RAB, member RAS oncogene family like 6 (RABL6), Gallus gallus

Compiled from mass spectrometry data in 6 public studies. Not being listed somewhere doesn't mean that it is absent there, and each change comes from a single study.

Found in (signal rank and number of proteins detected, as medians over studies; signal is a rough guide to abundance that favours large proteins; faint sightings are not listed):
- brain	rank 1900 of 6300 (1 study)
- chondrogenic micromass culture	rank 1900 of 5900 (1 study)
- midbrain	rank 2400 of 5800 (1 study)
- bursa of Fabricius (Gallus gallus with Reticuloendotheliosis virus)	rank 2800 of 5600 (1 study)
- DT40 cells	rank 3300 of 6100 (1 study)
- liver	rank 3300 of 5300 (1 study)